PE 18:1_19:0

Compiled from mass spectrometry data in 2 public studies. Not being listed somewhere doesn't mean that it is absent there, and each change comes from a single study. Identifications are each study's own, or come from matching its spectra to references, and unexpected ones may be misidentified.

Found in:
17CM98 cells (Canis lupus familiaris) [1 study]
Abram cells (Canis lupus familiaris) [1 study]
Angus cells (Canis lupus familiaris) [1 study]
Bliley cells (Canis lupus familiaris) [1 study]
C2 cells (Canis lupus familiaris) [1 study]
CML10C2 cells (Canis lupus familiaris) [1 study]
CML6M cells (Canis lupus familiaris) [1 study]
CMT12 cells (Canis lupus familiaris) [1 study]
CMT27 cells (Canis lupus familiaris) [1 study]
CTAC cells (Canis lupus familiaris) [1 study]
Cindy-HSA cells (Canis lupus familiaris) [1 study]
D17 cells (Canis lupus familiaris) [1 study]
DH82 cells (Canis lupus familiaris) [1 study]
Den-HSA cells (Canis lupus familiaris) [1 study]
Gracie cells (Canis lupus familiaris) [1 study]
HMPOS cells (Canis lupus familiaris) [1 study]
Jones cells (Canis lupus familiaris) [1 study]
Kinsey cells (Canis lupus familiaris) [1 study]
McKinley cells (Canis lupus familiaris) [1 study]
Moresco cells (Canis lupus familiaris) [1 study]
Nike cells (Canis lupus familiaris) [1 study]
OS24 cells (Canis lupus familiaris) [1 study]
OSA8 cells (Canis lupus familiaris) [1 study]
PARKS cells (Canis lupus familiaris) [1 study]
SB cells (Canis lupus familiaris) [1 study]
STSA-1 cells (Canis lupus familiaris) [1 study]
Tyler1 cells (Canis lupus familiaris) [1 study]
Tyler2 cells (Canis lupus familiaris) [1 study]
Yamane cells (Canis lupus familiaris) [1 study]
liver (Mus musculus) [1 study]
liver tumor (Mus musculus) [1 study]